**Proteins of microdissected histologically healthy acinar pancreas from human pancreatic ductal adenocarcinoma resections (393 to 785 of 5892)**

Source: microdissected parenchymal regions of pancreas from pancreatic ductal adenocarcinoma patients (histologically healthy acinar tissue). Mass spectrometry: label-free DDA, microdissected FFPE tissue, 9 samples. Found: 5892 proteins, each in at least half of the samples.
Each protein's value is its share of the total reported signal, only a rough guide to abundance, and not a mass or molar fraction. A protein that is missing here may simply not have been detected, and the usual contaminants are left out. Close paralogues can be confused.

  PRDX3 – Thioredoxin-dependent peroxide reductase, mitochondrial	0.041%
  NPM1 – Nucleophosmin	0.041%
  LRPPRC – Leucine-rich PPR motif-containing protein, mitochondrial	0.041%
  ATP2A2 – Sarcoplasmic/endoplasmic reticulum calcium ATPase 2	0.041%
  GBP1 – Guanylate-binding protein 1	0.041%
  CTRL – Chymotrypsin-like protease CTRL-1	0.04%
  RAB1A – Ras-related protein Rab-1A	0.04%
  MYO1C – Unconventional myosin-Ic	0.04%
  AKR7A3 – Aldo-keto reductase family 7 member A3	0.04%
  CCT8 – T-complex protein 1 subunit theta	0.04%
  LCN2 – Neutrophil gelatinase-associated lipocalin	0.04%
  HDGF – Hepatoma-derived growth factor	0.04%
  COX4I1 – Cytochrome c oxidase subunit 4 isoform 1, mitochondrial	0.04%
  SERPINB6 – Serpin B6	0.04%
  NDUFV1 – NADH dehydrogenase [ubiquinone] flavoprotein 1, mitochondrial	0.04%
  DDX1 – ATP-dependent RNA helicase DDX1	0.039%
  NNT – NAD(P) transhydrogenase, mitochondrial	0.039%
  FBP1 – Fructose-1,6-bisphosphatase 1	0.039%
  RPL23 – Large ribosomal subunit protein uL14	0.039%
  CYB5A – Cytochrome b5	0.039%
  CS – Citrate synthase, mitochondrial	0.039%
  RAN – GTP-binding nuclear protein Ran	0.039%
  ATP6V1A – V-type proton ATPase catalytic subunit A	0.039%
  NPEPPS – Puromycin-sensitive aminopeptidase	0.039%
  PRKCSH – Glucosidase 2 subunit beta	0.039%
  ARF4 – ADP-ribosylation factor 4	0.039%
  RPS5 – Small ribosomal subunit protein uS7	0.038%
  RPLP2 – Large ribosomal subunit protein P2	0.038%
  PA2G4 – Proliferation-associated protein 2G4	0.038%
  RARS1 – Arginine--tRNA ligase, cytoplasmic	0.038%
  PGM3 – Phosphoacetylglucosamine mutase	0.038%
  ACAA2 – 3-ketoacyl-CoA thiolase, mitochondrial	0.038%
  NUP107 – Nuclear pore complex protein Nup107	0.038%
  CAT – Catalase	0.038%
  GOT2 – Aspartate aminotransferase, mitochondrial	0.038%
  SOD2 – Superoxide dismutase [Mn], mitochondrial	0.037%
  MDH1 – Malate dehydrogenase, cytoplasmic	0.037%
  GSR – Glutathione reductase, mitochondrial	0.037%
  MIF – Macrophage migration inhibitory factor	0.037%
  DECR1 – 2,4-dienoyl-CoA reductase [(3E)-enoyl-CoA-producing], mitochondrial	0.037%
  NIBAN1 – Protein Niban 1	0.037%
  HSD17B10 – 3-hydroxyacyl-CoA dehydrogenase type-2	0.037%
  CCT7 – T-complex protein 1 subunit eta	0.037%
  RPL14 – Large ribosomal subunit protein eL14	0.037%
  IDH1 – Isocitrate dehydrogenase [NADP] cytoplasmic	0.037%
  RPS25 – Small ribosomal subunit protein eS25	0.037%
  ILK – Scaffold protein ILK	0.037%
  ITPR3 – Inositol 1,4,5-trisphosphate-gated calcium channel ITPR3	0.037%
  COX5A – Cytochrome c oxidase subunit 5A, mitochondrial	0.037%
  AMY2B – Alpha-amylase 2B	0.037%
  RPL24 – Large ribosomal subunit protein eL24	0.037%
  FASN – Fatty acid synthase	0.036%
  DHX15 – ATP-dependent RNA helicase DHX15	0.036%
  RPS12 – Small ribosomal subunit protein eS12	0.036%
  ACADM – Medium-chain specific acyl-CoA dehydrogenase, mitochondrial	0.036%
  SRSF4 – Serine/arginine-rich splicing factor 4	0.036%
  HSD17B4 – Peroxisomal multifunctional enzyme type 2	0.036%
  SGSH – N-sulphoglucosamine sulphohydrolase	0.036%
  RPL36 – Large ribosomal subunit protein eL36	0.036%
  ABHD14B – Putative protein-lysine deacylase ABHD14B	0.036%
  SERPINH1 – Serpin H1	0.036%
  LAMB2 – Laminin subunit beta-2	0.035%
  CRAT – Carnitine O-acetyltransferase	0.035%
  PSAP – Prosaposin	0.035%
  SRSF1 – Serine/arginine-rich splicing factor 1	0.035%
  NDUFS1 – NADH-ubiquinone oxidoreductase 75 kDa subunit, mitochondrial	0.035%
  EIF3I – Eukaryotic translation initiation factor 3 subunit I	0.035%
  MYL9 – Myosin regulatory light polypeptide 9	0.035%
  MLKL – Mixed lineage kinase domain-like protein	0.035%
  MYO18A – Unconventional myosin-XVIIIa	0.035%
  RPS17 – Small ribosomal subunit protein eS17	0.035%
  WDR1 – WD repeat-containing protein 1	0.035%
  DPYSL3 – Dihydropyrimidinase-related protein 3	0.034%
  NUMA1 – Nuclear mitotic apparatus protein 1	0.034%
  NARS1 – Asparagine--tRNA ligase, cytoplasmic	0.034%
  ERP44 – Endoplasmic reticulum resident protein 44	0.034%
  RHOA – Transforming protein RhoA	0.034%
  GRPEL1 – GrpE protein homolog 1, mitochondrial	0.034%
  PSMA1 – Proteasome subunit alpha type-1	0.034%
  CCT4 – T-complex protein 1 subunit delta	0.034%
  CYFIP1 – Cytoplasmic FMR1-interacting protein 1	0.034%
  UBA6 – Ubiquitin-like modifier-activating enzyme 6	0.034%
  GNAI2 – Guanine nucleotide-binding protein G(i) subunit alpha-2	0.034%
  HMGB1 – High mobility group protein B1	0.034%
  PFKP – ATP-dependent 6-phosphofructokinase, platelet type	0.033%
  IARS1 – Isoleucine--tRNA ligase, cytoplasmic	0.033%
  LTA4H – Leukotriene A-4 hydrolase	0.033%
  SPINK1 – Serine protease inhibitor Kazal-type 1	0.033%
  EML4 – Echinoderm microtubule-associated protein-like 4	0.033%
  SDHA – Succinate dehydrogenase [ubiquinone] flavoprotein subunit, mitochondrial	0.033%
  RAC1 – Ras-related C3 botulinum toxin substrate 1	0.033%
  SYNE2 – Nesprin-2	0.033%
  RPL18A – Large ribosomal subunit protein eL20	0.033%
  ACTR3 – Actin-related protein 3	0.033%
  KARS1 – Lysine--tRNA ligase	0.033%
  PPL – Periplakin	0.033%
  PRKACB – cAMP-dependent protein kinase catalytic subunit beta	0.033%
  SNRNP200 – U5 small nuclear ribonucleoprotein 200 kDa helicase	0.033%
  PNLIPRP1 – Inactive pancreatic lipase-related protein 1	0.033%
  EIF4A2 – Eukaryotic initiation factor 4A-II	0.033%
  DDX5 – Probable ATP-dependent RNA helicase DDX5	0.033%
  PSMD2 – 26S proteasome non-ATPase regulatory subunit 2	0.033%
  SELENBP1 – Methanethiol oxidase	0.032%
  TXNDC5 – Thioredoxin domain-containing protein 5	0.032%
  IGHM – Immunoglobulin heavy constant mu	0.032%
  AP1B1 – AP-1 complex subunit beta-1	0.032%
  DGAT1 – Diacylglycerol O-acyltransferase 1	0.032%
  UFL1 – E3 UFM1-protein ligase 1	0.032%
  SRP68 – Signal recognition particle subunit SRP68	0.032%
  OGDH – 2-oxoglutarate dehydrogenase complex component E1	0.032%
  ATIC – Bifunctional purine biosynthesis protein ATIC	0.032%
  YWHAB – 14-3-3 protein beta/alpha	0.032%
  DPEP1 – Dipeptidase 1	0.032%
  PLCB1 – 1-phosphatidylinositol 4,5-bisphosphate phosphodiesterase beta-1	0.032%
  FARSB – Phenylalanine--tRNA ligase beta subunit	0.032%
  ZNF207 – BUB3-interacting and GLEBS motif-containing protein ZNF207	0.032%
  REG3A – Regenerating islet-derived protein 3-alpha	0.032%
  HIBCH – 3-hydroxyisobutyryl-CoA hydrolase, mitochondrial	0.032%
  EIF2S1 – Eukaryotic translation initiation factor 2 subunit 1	0.032%
  SKIC2 – Superkiller complex protein 2	0.031%
  VPS35 – Vacuolar protein sorting-associated protein 35	0.031%
  PABPC1 – Polyadenylate-binding protein 1	0.031%
  ARHGDIA – Rho GDP-dissociation inhibitor 1	0.031%
  ALDH9A1 – 4-trimethylaminobutyraldehyde dehydrogenase	0.031%
  ILF2 – Interleukin enhancer-binding factor 2	0.031%
  FH – Fumarate hydratase, mitochondrial	0.031%
  DLST – Dihydrolipoyllysine-residue succinyltransferase component of 2-oxoglutarate dehydrogenase complex, mitochondrial	0.031%
  PREP – Prolyl endopeptidase	0.031%
  CFL1 – Cofilin-1	0.031%
  SHMT2 – Serine hydroxymethyltransferase, mitochondrial	0.031%
  LGALS4 – Galectin-4	0.031%
  MCCC2 – Methylcrotonoyl-CoA carboxylase beta chain, mitochondrial	0.031%
  PLA2G1B – Phospholipase A2	0.031%
  HEXB – Beta-hexosaminidase subunit beta	0.031%
  DNAJB11 – DnaJ homolog subfamily B member 11	0.031%
  EEF1B2 – Elongation factor 1-beta	0.031%
  PRELP – Prolargin	0.031%
  SRPRB – Signal recognition particle receptor subunit beta	0.031%
  SLC25A13 – Electrogenic aspartate/glutamate antiporter SLC25A13, mitochondrial	0.031%
  ANXA11 – Annexin A11	0.03%
  BLVRB – Flavin reductase (NADPH)	0.03%
  VDAC1 – Non-selective voltage-gated ion channel VDAC1	0.03%
  APOA4 – Apolipoprotein A-IV	0.03%
  PPP2R1A – Serine/threonine-protein phosphatase 2A 65 kDa regulatory subunit A alpha isoform	0.03%
  MATR3 – Matrin-3	0.03%
  CALB2 – Calretinin	0.03%
  CLU – Clusterin	0.03%
  TBL2 – Transducin beta-like protein 2	0.03%
  TRAP1 – Heat shock protein 75 kDa, mitochondrial	0.03%
  LRBA – Lipopolysaccharide-responsive and beige-like anchor protein	0.03%
  ARL1 – ADP-ribosylation factor-like protein 1	0.03%
  H2AZ2 – Histone H2A.V	0.03%
  ECH1 – Delta(3,5)-Delta(2,4)-dienoyl-CoA isomerase, mitochondrial	0.03%
  LARS1 – Leucine--tRNA ligase, cytoplasmic	0.03%
  HNRNPH2 – Heterogeneous nuclear ribonucleoprotein H2	0.029%
  DNPEP – Aspartyl aminopeptidase	0.029%
  EIF2S3 – Eukaryotic translation initiation factor 2 subunit 3	0.029%
  RAB11B – Ras-related protein Rab-11B	0.029%
  ETFA – Electron transfer flavoprotein subunit alpha, mitochondrial	0.029%
  AIFM1 – Apoptosis-inducing factor 1, mitochondrial	0.029%
  TIMP1 – Metalloproteinase inhibitor 1	0.029%
  CRYL1 – Lambda-crystallin homolog	0.029%
  AK2 – Adenylate kinase 2, mitochondrial	0.029%
  YWHAQ – 14-3-3 protein theta	0.029%
  PMM2 – Phosphomannomutase 2	0.029%
  RPS28 – Small ribosomal subunit protein eS28	0.029%
  DLD – Dihydrolipoyl dehydrogenase, mitochondrial	0.029%
  TST – Thiosulfate sulfurtransferase	0.029%
  MYH10 – Myosin-10	0.029%
  PRPF8 – Pre-mRNA-processing-splicing factor 8	0.029%
  FTH1 – Ferritin heavy chain	0.028%
  CALD1 – Caldesmon	0.028%
  LGALS1 – Galectin-1	0.028%
  TARS1 – Threonine--tRNA ligase 1, cytoplasmic	0.028%
  EEA1 – Early endosome antigen 1	0.028%
  RPL7L1 – Ribosomal protein uL30-like	0.028%
  S100A9 – Protein S100-A9	0.028%
  TMED10 – Transmembrane emp24 domain-containing protein 10	0.028%
  CALM3 – Calmodulin-3	0.028%
  CPT1A – Carnitine O-palmitoyltransferase 1, liver isoform	0.028%
  EIF3L – Eukaryotic translation initiation factor 3 subunit L	0.028%
  CA2 – Carbonic anhydrase 2	0.028%
  GSTT1 – Glutathione S-transferase theta-1	0.028%
  SEC22B – Vesicle-trafficking protein SEC22b	0.028%
  PML – Protein PML	0.028%
  ALDH7A1 – Alpha-aminoadipic semialdehyde dehydrogenase	0.027%
  SF3B1 – Splicing factor 3B subunit 1	0.027%
  IGLL5 – Immunoglobulin lambda-like polypeptide 5	0.027%
  PSMA6 – Proteasome subunit alpha type-6	0.027%
  C5 – Complement C5	0.027%
  ATP1B1 – Sodium/potassium-transporting ATPase subunit beta-1	0.027%
  THRAP3 – Thyroid hormone receptor-associated protein 3	0.027%
  OPLAH – 5-oxoprolinase	0.027%
  ERP27 – Endoplasmic reticulum resident protein 27	0.027%
  HK1 – Hexokinase-1	0.027%
  KHSRP – Far upstream element-binding protein 2	0.027%
  GSTM3 – Glutathione S-transferase Mu 3	0.027%
  YTHDF2 – YTH domain-containing family protein 2	0.027%
  GARS1 – Glycine--tRNA ligase	0.027%
  PARP1 – Poly [ADP-ribose] polymerase 1	0.027%
  PTGFRN – Prostaglandin F2 receptor negative regulator	0.027%
  PSMB1 – Proteasome subunit beta type-1	0.027%
  SSR1 – Translocon-associated protein subunit alpha	0.027%
  H2AC21 – Histone H2A type 2-B	0.026%
  DSTN – Destrin	0.026%
  DPP3 – Dipeptidyl peptidase 3	0.026%
  CAVIN1 – Caveolae-associated protein 1	0.026%
  EMC7 – Endoplasmic reticulum membrane protein complex subunit 7	0.026%
  AKR7A2 – Aflatoxin B1 aldehyde reductase member 2	0.026%
  NCLN – BOS complex subunit NCLN	0.026%
  TGFBI – Transforming growth factor-beta-induced protein ig-h3	0.026%
  SRI – Sorcin	0.026%
  FMN1 – Formin-1	0.026%
  RNPEP – Aminopeptidase B	0.026%
  MYO6 – Unconventional myosin-VI	0.026%
  PSAT1 – Phosphoserine aminotransferase	0.026%
  MAN1A1 – Mannosyl-oligosaccharide 1,2-alpha-mannosidase IA	0.026%
  SMC3 – Structural maintenance of chromosomes protein 3	0.026%
  EHD4 – EH domain-containing protein 4	0.026%
  EIF3E – Eukaryotic translation initiation factor 3 subunit E	0.026%
  NOMO2 – BOS complex subunit NOMO2	0.026%
  RPL19 – Large ribosomal subunit protein eL19	0.026%
  SEPTIN11 – Septin-11	0.026%
  AZGP1 – Zinc-alpha-2-glycoprotein	0.026%
  DDB1 – DNA damage-binding protein 1	0.025%
  CAP1 – Adenylyl cyclase-associated protein 1	0.025%
  TPSAB1 – Tryptase alpha/beta-1	0.025%
  SART1 – U4/U6.U5 tri-snRNP-associated protein 1	0.025%
  TNS1 – Tensin-1	0.025%
  SEPTIN2 – Septin-2	0.025%
  EIF4G1 – Eukaryotic translation initiation factor 4 gamma 1	0.025%
  STIP1 – Stress-induced-phosphoprotein 1	0.025%
  SARS1 – Serine--tRNA ligase, cytoplasmic	0.025%
  MLEC – Malectin	0.025%
  HBD – Hemoglobin subunit delta	0.025%
  GNB1 – Guanine nucleotide-binding protein G(I)/G(S)/G(T) subunit beta-1	0.025%
  PGD – 6-phosphogluconate dehydrogenase, decarboxylating	0.025%
  MAT2A – S-adenosylmethionine synthase isoform type-2	0.025%
  COTL1 – Coactosin-like protein	0.025%
  GSTO1 – Glutathione S-transferase omega-1	0.025%
  RAB15 – Ras-related protein Rab-15	0.025%
  IBA57 – Iron-sulfur cluster assembly factor IBA57, mitochondrial	0.025%
  FLOT1 – Flotillin-1	0.025%
  DDAH2 – Putative hydrolase DDAH2	0.025%
  IARS2 – Isoleucine--tRNA ligase, mitochondrial	0.025%
  PLRG1 – Pleiotropic regulator 1	0.024%
  SUCLA2 – Succinate--CoA ligase [ADP-forming] subunit beta, mitochondrial	0.024%
  DES – Desmin	0.024%
  KIF5B – Kinesin-1 heavy chain	0.024%
  IGHG4 – Immunoglobulin heavy constant gamma 4	0.024%
  SPCS2 – Signal peptidase complex subunit 2	0.024%
  RPL30 – Large ribosomal subunit protein eL30	0.024%
  SRPRA – Signal recognition particle receptor subunit alpha	0.024%
  TMED9 – Transmembrane emp24 domain-containing protein 9	0.024%
  CYCS – Cytochrome c	0.024%
  HARS1 – Histidine--tRNA ligase, cytoplasmic	0.024%
  RAB2A – Ras-related protein Rab-2A	0.024%
  CYB5R3 – NADH-cytochrome b5 reductase 3	0.024%
  H2BC26 – Histone H2B type 3-B	0.024%
  ACTR2 – Actin-related protein 2	0.024%
  RBMX – RNA-binding motif protein, X chromosome	0.024%
  PACSIN2 – Protein kinase C and casein kinase substrate in neurons protein 2	0.024%
  RPL21 – Large ribosomal subunit protein eL21	0.024%
  CLIC1 – Chloride intracellular channel protein 1	0.024%
  EIF4A3 – Eukaryotic initiation factor 4A-III	0.024%
  XPO1 – Exportin-1	0.023%
  NUP54 – Nucleoporin p54	0.023%
  EIF2S2 – Eukaryotic translation initiation factor 2 subunit 2	0.023%
  PAPSS2 – Bifunctional 3'-phosphoadenosine 5'-phosphosulfate synthase 2	0.023%
  PTCD3 – Small ribosomal subunit protein mS39	0.023%
  BDH1 – D-beta-hydroxybutyrate dehydrogenase, mitochondrial	0.023%
  GAA – Lysosomal alpha-glucosidase	0.023%
  TXN – Thioredoxin	0.023%
  HUWE1 – E3 ubiquitin-protein ligase HUWE1	0.023%
  CDK5RAP3 – CDK5 regulatory subunit-associated protein 3	0.023%
  POTEE – POTE ankyrin domain family member E	0.023%
  ATP5PB – ATP synthase peripheral stalk subunit b, mitochondrial	0.023%
  RNH1 – Ribonuclease inhibitor	0.023%
  DNM2 – Dynamin-2	0.023%
  ATP5F1C – ATP synthase F(1) complex subunit gamma, mitochondrial	0.023%
  LAMA4 – Laminin subunit alpha-4	0.022%
  ATP5PO – ATP synthase peripheral stalk subunit OSCP, mitochondrial	0.022%
  PSMA4 – Proteasome subunit alpha type-4	0.022%
  BCAP31 – B-cell receptor-associated protein 31	0.022%
  UGDH – UDP-glucose 6-dehydrogenase	0.022%
  XPNPEP1 – Xaa-Pro aminopeptidase 1	0.022%
  NAP1L4 – Nucleosome assembly protein 1-like 4	0.022%
  ARHGAP1 – Rho GTPase-activating protein 1	0.022%
  UQCRB – Cytochrome b-c1 complex subunit 7	0.022%
  NIBAN2 – Protein Niban 2	0.022%
  GART – Trifunctional purine biosynthetic protein adenosine-3	0.022%
  UGP2 – UTP--glucose-1-phosphate uridylyltransferase	0.022%
  RPL29 – Large ribosomal subunit protein eL29	0.022%
  MAPK1 – Mitogen-activated protein kinase 1	0.022%
  PSMA3 – Proteasome subunit alpha type-3	0.022%
  EIF3C – Eukaryotic translation initiation factor 3 subunit C	0.022%
  SERPINC1 – Antithrombin-III	0.022%
  RPS23 – Small ribosomal subunit protein uS12	0.022%
  PAFAH1B1 – Platelet-activating factor acetylhydrolase IB subunit beta	0.022%
  GC – Vitamin D-binding protein	0.022%
  NOP56 – Nucleolar protein 56	0.022%
  PSMD11 – 26S proteasome non-ATPase regulatory subunit 11	0.022%
  CFH – Complement factor H	0.022%
  CAPN2 – Calpain-2 catalytic subunit	0.022%
  RAB7A – Ras-related protein Rab-7a	0.022%
  PSMA7 – Proteasome subunit alpha type-7	0.022%
  PCYOX1 – Prenylcysteine oxidase 1	0.022%
  LONP1 – Lon protease homolog, mitochondrial	0.022%
  APRT – Adenine phosphoribosyltransferase	0.021%
  BGN – Biglycan	0.021%
  PDHA1 – Pyruvate dehydrogenase E1 component subunit alpha, somatic form, mitochondrial	0.021%
  H2AC6 – Histone H2A type 1-C	0.021%
  PRKAR2A – cAMP-dependent protein kinase type II-alpha regulatory subunit	0.021%
  CEACAM6 – Cell adhesion molecule CEACAM6	0.021%
  PSMD3 – 26S proteasome non-ATPase regulatory subunit 3	0.021%
  GPX1 – Glutathione peroxidase 1	0.021%
  EIF3B – Eukaryotic translation initiation factor 3 subunit B	0.021%
  LRRC47 – Leucine-rich repeat-containing protein 47	0.021%
  AOX1 – Aldehyde oxidase	0.021%
  TPR – Nucleoprotein TPR	0.021%
  RPS21 – Small ribosomal subunit protein eS21	0.021%
  COL10A1 – Collagen alpha-1(X) chain	0.021%
  ORM2 – Alpha-1-acid glycoprotein 2	0.021%
  THBS1 – Thrombospondin-1	0.021%
  KTN1 – Kinectin	0.021%
  PYGL – Glycogen phosphorylase, liver form	0.021%
  SEC24D – Protein transport protein Sec24D	0.021%
  NANS – N-acetylneuraminate-9-phosphate synthase	0.021%
  CMPK1 – UMP-CMP kinase	0.021%
  ERLIN2 – Erlin-2	0.021%
  CHID1 – Chitinase domain-containing protein 1	0.021%
  FUBP3 – Far upstream element-binding protein 3	0.021%
  EIF4H – Eukaryotic translation initiation factor 4H	0.021%
  API5 – Apoptosis inhibitor 5	0.021%
  DCN – Decorin	0.021%
  SF3B3 – Splicing factor 3B subunit 3	0.021%
  NAMPT – Nicotinamide phosphoribosyltransferase	0.021%
  RPL38 – Large ribosomal subunit protein eL38	0.02%
  PDXDC1 – Pyridoxal-dependent decarboxylase domain-containing protein 1	0.02%
  EFHD2 – EF-hand domain-containing protein D2	0.02%
  RPS24 – Small ribosomal subunit protein eS24	0.02%
  UFC1 – Ubiquitin-fold modifier-conjugating enzyme 1	0.02%
  FKBP3 – Peptidyl-prolyl cis-trans isomerase FKBP3	0.02%
  PAICS – Bifunctional phosphoribosylaminoimidazole carboxylase/phosphoribosylaminoimidazole succinocarboxamide synthetase	0.02%
  SEC61B – Protein transport protein Sec61 subunit beta	0.02%
  ECHS1 – Enoyl-CoA hydratase, mitochondrial	0.02%
  FAHD1 – Oxaloacetate tautomerase FAHD1, mitochondrial	0.02%
  MYL12B – Myosin regulatory light chain 12B	0.02%
  SPR – Sepiapterin reductase	0.02%
  CAPZA1 – F-actin-capping protein subunit alpha-1	0.02%
  HNRNPL – Heterogeneous nuclear ribonucleoprotein L	0.02%
  CHMP2A – Charged multivesicular body protein 2a	0.02%
  AP3B1 – AP-3 complex subunit beta-1	0.019%
  ESYT1 – Extended synaptotagmin-1	0.019%
  ERO1A – ERO1-like protein alpha	0.019%
  LASP1 – LIM and SH3 domain protein 1	0.019%
  NUP205 – Nuclear pore complex protein Nup205	0.019%
  AKR1E2 – 1,5-anhydro-D-fructose reductase	0.019%
  EPPK1 – Epiplakin	0.019%
  SRSF7 – Serine/arginine-rich splicing factor 7	0.019%
  FAU – Ubiquitin-like FUBI-ribosomal protein eS30 fusion protein	0.019%
  GLO1 – Lactoylglutathione lyase	0.019%
  PSMD5 – 26S proteasome non-ATPase regulatory subunit 5	0.019%
  UBE2N – Ubiquitin-conjugating enzyme E2 N	0.019%
  SLC4A4 – Electrogenic sodium bicarbonate cotransporter 1	0.019%
  CLTA – Clathrin light chain A	0.019%
  CCDC6 – Coiled-coil domain-containing protein 6	0.019%
  FBLN1 – Fibulin-1	0.019%
  CHMP5 – Charged multivesicular body protein 5	0.019%
  HADH – Hydroxyacyl-coenzyme A dehydrogenase, mitochondrial	0.019%
  TYMP – Thymidine phosphorylase	0.019%
  MPO – Myeloperoxidase	0.019%
  PSMC2 – 26S proteasome regulatory subunit 7	0.019%
  LARP4B – La-related protein 4B	0.019%
  COX5B – Cytochrome c oxidase subunit 5B, mitochondrial	0.019%
  CDH1 – Cadherin-1	0.019%
  TOLLIP – Toll-interacting protein	0.019%
  PFKL – ATP-dependent 6-phosphofructokinase, liver type	0.019%
  FUBP1 – Far upstream element-binding protein 1	0.019%
  EFTUD2 – 116 kDa U5 small nuclear ribonucleoprotein component	0.019%
  RUVBL2 – RuvB-like 2	0.019%
  AK3 – GTP:AMP phosphotransferase AK3, mitochondrial	0.019%
  HNRNPR – Heterogeneous nuclear ribonucleoprotein R	0.019%
  NSUN2 – RNA cytosine C(5)-methyltransferase NSUN2	0.019%
  PPP1R7 – Protein phosphatase 1 regulatory subunit 7	0.019%
  IDH3A – Isocitrate dehydrogenase [NAD] subunit alpha, mitochondrial	0.019%
  APOB – Apolipoprotein B-100	0.019%
  RPS15 – Small ribosomal subunit protein uS19	0.019%
  PRKAR1A – cAMP-dependent protein kinase type I-alpha regulatory subunit	0.019%
  GOT1 – Aspartate aminotransferase, cytoplasmic	0.019%
  PLPBP – Pyridoxal phosphate homeostasis protein	0.019%
  TTR – Transthyretin	0.019%
  CPNE3 – Copine-3	0.019%